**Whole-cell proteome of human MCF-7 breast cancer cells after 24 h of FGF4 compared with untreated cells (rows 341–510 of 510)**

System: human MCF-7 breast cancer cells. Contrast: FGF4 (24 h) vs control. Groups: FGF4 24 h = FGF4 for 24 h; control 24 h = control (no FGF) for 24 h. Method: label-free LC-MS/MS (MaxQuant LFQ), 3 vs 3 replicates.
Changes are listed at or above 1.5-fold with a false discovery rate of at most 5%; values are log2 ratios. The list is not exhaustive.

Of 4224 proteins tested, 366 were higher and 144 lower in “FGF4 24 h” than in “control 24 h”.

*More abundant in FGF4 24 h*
TXNDC9 – Thioredoxin domain-containing protein 9  +0.9
NUDT9 – ADP-ribose pyrophosphatase, mitochondrial  +0.9
PI4K2A – Phosphatidylinositol 4-kinase type 2-alpha  +0.9
DNAJA1 – DnaJ homolog subfamily A member 1  +0.9
TDRKH – Tudor and KH domain-containing protein  +0.9
POMP – Proteasome maturation protein  +0.9
MLKL – Mixed lineage kinase domain-like protein  +0.9
LSR – Lipolysis-stimulated lipoprotein receptor  +0.9
SRPRA – Signal recognition particle receptor subunit alpha  +0.9
GGPS1 – Geranylgeranyl pyrophosphate synthase  +0.9
S100A11 – Protein S100-A11  +0.8
SEMA3C – Semaphorin-3C  +0.8
USP32 – Ubiquitin carboxyl-terminal hydrolase 32  +0.8
BZW1 – eIF5-mimic protein 2  +0.8
PTPN12 – Tyrosine-protein phosphatase non-receptor type 12  +0.8
PNPLA8 – Calcium-independent phospholipase A2-gamma  +0.8
ARHGAP5 – Rho GTPase-activating protein 5  +0.8
TXNL4B – Thioredoxin-like protein 4B  +0.8
DOHH – Deoxyhypusine hydroxylase  +0.8
SEC62 – Translocation protein SEC62  +0.8
GIPC1 – PDZ domain-containing protein GIPC1  +0.8
NOP53 – Ribosome biogenesis protein NOP53  +0.8
HSPH1 – Heat shock protein 105 kDa  +0.8
GOLGA3 – Golgin subfamily A member 3  +0.8
TBK1 – Serine/threonine-protein kinase TBK1  +0.8
IGF2BP2 – Insulin-like growth factor 2 mRNA-binding protein 2  +0.8
TJP2 – Tight junction protein 2  +0.8
LRATD2 – Protein LRATD2  +0.8
RIOK1 – Serine/threonine-protein kinase RIO1  +0.8
CBL – E3 ubiquitin-protein ligase CBL  +0.8
DIP2B – Disco-interacting protein 2 homolog B  +0.8
NMD3 – 60S ribosomal export protein NMD3  +0.8
NVL – Nuclear valosin-containing protein-like  +0.8
PIK3R4 – Phosphoinositide 3-kinase regulatory subunit 4  +0.8
FDPS – Farnesyl pyrophosphate synthase  +0.8
OSBPL10 – Oxysterol-binding protein-related protein 10  +0.8
FAM83H – Protein FAM83H  +0.8
SEC23B – Protein transport protein Sec23B  +0.8
ATP6V1E1 – V-type proton ATPase subunit E 1  +0.8
LIPA – Lysosomal acid lipase/cholesteryl ester hydrolase  +0.8
EFHD2 – EF-hand domain-containing protein D2  +0.8
TUBB4A – Tubulin beta-4A chain  +0.8
S100A13 – Protein S100-A13  +0.8
AKT1S1 – Proline-rich AKT1 substrate 1  +0.8
SHC1 – SHC-transforming protein 1  +0.8
KTN1 – Kinectin  +0.8
CSDE1 – Cold shock domain-containing protein E1  +0.8
CORO1C – Coronin-1C  +0.8
TPT1 – Translationally-controlled tumor protein  +0.8
RTN4 – Reticulon-4  +0.8
DCTN5 – Dynactin subunit 5  +0.8
DNAJC1 – DnaJ homolog subfamily C member 1  +0.8
PSMC5 – 26S proteasome regulatory subunit 8  +0.8
ARF4 – ADP-ribosylation factor 4  +0.8
CSNK1G3/CSNK1G1/CSNK1G2 – Casein kinase I isoform gamma-3  +0.8
SPATS2 – Spermatogenesis-associated serine-rich protein 2  +0.8
EIF2B2 – Translation initiation factor eIF2B subunit beta  +0.8
NUDT4 – Diphosphoinositol polyphosphate phosphohydrolase 2  +0.8
IRAK1 – Interleukin-1 receptor-associated kinase 1  +0.8
GRB2 – Growth factor receptor-bound protein 2  +0.8
PODXL – Podocalyxin  +0.8
PLAA – Phospholipase A-2-activating protein  +0.8
MPDZ – Multiple PDZ domain protein  +0.7
KIAA1217 – Sickle tail protein homolog  +0.7
NIT1 – Deaminated glutathione amidase  +0.7
ATG101 – Autophagy-related protein 101  +0.7
RHEB – GTP-binding protein Rheb  +0.7
TANK – TRAF family member-associated NF-kappa-B activator  +0.7
RRBP1 – Ribosome-binding protein 1  +0.7
GCC1 – GRIP and coiled-coil domain-containing protein 1  +0.7
BAG2 – BAG family molecular chaperone regulator 2  +0.7
SLK – STE20-like serine/threonine-protein kinase  +0.7
SYTL2 – Synaptotagmin-like protein 2  +0.7
ATP6V1H – V-type proton ATPase subunit H  +0.7
PPP1R11 – E3 ubiquitin-protein ligase PPP1R11  +0.7
TWF2 – Twinfilin-2  +0.7
SRP19 – Signal recognition particle 19 kDa protein  +0.7
ANKRD17 – Ankyrin repeat domain-containing protein 17  +0.7
GSK3B – Glycogen synthase kinase-3 beta  +0.7
FDX1 – Adrenodoxin, mitochondrial  +0.7
PDLIM7 – PDZ and LIM domain protein 7  +0.7
YIPF2 – Protein YIPF2  +0.7
BLOC1S2 – Biogenesis of lysosome-related organelles complex 1 subunit 2  +0.7
STK10 – Serine/threonine-protein kinase 10  +0.7
BORCS7 – BLOC-1-related complex subunit 7  +0.7
LAD1 – Ladinin-1  +0.7
FTSJ3 – pre-rRNA 2'-O-ribose RNA methyltransferase FTSJ3  +0.7
TOMM34 – Mitochondrial import receptor subunit TOM34  +0.7
ABCD1 – ATP-binding cassette sub-family D member 1  +0.7
GOLGA2 – Golgin subfamily A member 2  +0.7
CDYL2 – Chromodomain Y-like protein 2  +0.7
DDX56 – Probable ATP-dependent RNA helicase DDX56  +0.7
SMG9 – Nonsense-mediated mRNA decay factor SMG9  +0.7
GCC2 – GRIP and coiled-coil domain-containing protein 2  +0.7
PSMC4 – 26S proteasome regulatory subunit 6B  +0.7
TTC1 – Tetratricopeptide repeat protein 1  +0.7
MAN1A2 – Mannosyl-oligosaccharide 1,2-alpha-mannosidase IB  +0.7
PPID – Peptidyl-prolyl cis-trans isomerase D  +0.7
GABARAPL2 – Gamma-aminobutyric acid receptor-associated protein-like 2  +0.7
TAF7 – Transcription initiation factor TFIID subunit 7  +0.7
LMTK2 – Serine/threonine-protein kinase LMTK2  +0.7
NECAP1 – Adaptin ear-binding coat-associated protein 1  +0.7
HECTD1 – E3 ubiquitin-protein ligase HECTD1  +0.7
INF2 – Inverted formin-2  +0.7
ATP6V0A1 – V-type proton ATPase 116 kDa subunit a 1  +0.7
TMEM165 – Putative divalent cation/proton antiporter TMEM165  +0.7
PSMD2 – 26S proteasome non-ATPase regulatory subunit 2  +0.7
KBTBD4 – Kelch repeat and BTB domain-containing protein 4  +0.7
ATP6V1A – V-type proton ATPase catalytic subunit A  +0.7
GALNT3 – Polypeptide N-acetylgalactosaminyltransferase 3  +0.7
IDI1 – Isopentenyl-diphosphate Delta-isomerase 1  +0.7
USO1 – General vesicular transport factor p115  +0.7
DCAF13 – DDB1- and CUL4-associated factor 13  +0.7
PSMC1 – 26S proteasome regulatory subunit 4  +0.7
GOLGA4 – Golgin subfamily A member 4  +0.6
EBAG9 – Receptor-binding cancer antigen expressed on SiSo cells  +0.6
HM13 – Signal peptide peptidase  +0.6
PPP3CA – Protein phosphatase 3 catalytic subunit alpha  +0.6
TMEM263 – Transmembrane protein 263  +0.6
BPNT2 – Golgi-resident adenosine 3',5'-bisphosphate 3'-phosphatase  +0.6
NDRG1 – Protein NDRG1  +0.6
NIFK – MKI67 FHA domain-interacting nucleolar phosphoprotein  +0.6
AIFM2 – Ferroptosis suppressor protein 1  +0.6
EIF1 – Eukaryotic translation initiation factor 1  +0.6
UFD1 – Ubiquitin recognition factor in ER-associated degradation protein 1  +0.6
PYGB – Glycogen phosphorylase, brain form  +0.6
PAWR – PRKC apoptosis WT1 regulator protein  +0.6
DDX24 – ATP-dependent RNA helicase DDX24  +0.6
PKIB – cAMP-dependent protein kinase inhibitor beta  +0.6
TPM4 – Tropomyosin alpha-4 chain  +0.6
CDK7 – Cyclin-dependent kinase 7  +0.6
TAX1BP3 – Tax1-binding protein 3  +0.6
GHITM – Growth hormone-inducible transmembrane protein  +0.6
SPAG9 – C-Jun-amino-terminal kinase-interacting protein 4  +0.6
GOLIM4 – Golgi integral membrane protein 4  +0.6
RPL22L1 – Ribosomal protein eL22-like  +0.6
PPL – Periplakin  +0.6
DLGAP4 – Disks large-associated protein 4  +0.6
RPS6KA3 – Ribosomal protein S6 kinase alpha-3  +0.6
NEU1 – Sialidase-1  +0.6
C3orf38 – Uncharacterized protein C3orf38  +0.6
ACP6 – Lysophosphatidic acid phosphatase type 6  +0.6
PAPSS2 – Bifunctional 3'-phosphoadenosine 5'-phosphosulfate synthase 2  +0.6
AGO2 – Protein argonaute-2  +0.6
ATP2B1 – Plasma membrane calcium-transporting ATPase 1  +0.6
SVIL – Supervillin  +0.6
SFN – 14-3-3 protein sigma  +0.6
ATP6V1G1 – V-type proton ATPase subunit G 1  +0.6
SNX9 – Sorting nexin-9  +0.6
RAB11FIP1 – Rab11 family-interacting protein 1  +0.6
MYO18A – Unconventional myosin-XVIIIa  +0.6
TRIP12 – E3 ubiquitin-protein ligase TRIP12  +0.6
VMP1 – Vacuole membrane protein 1  +0.6
PRRC2C – Protein PRRC2C  +0.6

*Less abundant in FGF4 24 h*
CTBP2 – C-terminal-binding protein 2  -0.6
CHD1L – Chromodomain-helicase-DNA-binding protein 1-like  -0.6
RSBN1L – Lysine-specific demethylase RSBN1L  -0.6
MRPL54 – Large ribosomal subunit protein mL54  -0.6
PKP4 – Plakophilin-4  -0.6
GPKOW – G-patch domain and KOW motifs-containing protein  -0.6
ACSS1 – Acetyl-coenzyme A synthetase 2-like, mitochondrial  -0.6
GSTM4 – Glutathione S-transferase Mu 4  -0.6
KIF2C – Kinesin-like protein KIF2C  -0.6
HMGN3 – High mobility group nucleosome-binding domain-containing protein 3  -0.6
OSBPL1A – Oxysterol-binding protein-related protein 1  -0.6
FANCI – Fanconi anemia group I protein  -0.6
UBTF – Nucleolar transcription factor 1  -0.6
AARS2 – Alanine--tRNA ligase, mitochondrial  -0.6
NDUFA1 – NADH dehydrogenase [ubiquinone] 1 alpha subcomplex subunit 1  -0.6
CWF19L1 – CWF19-like protein 1  -0.6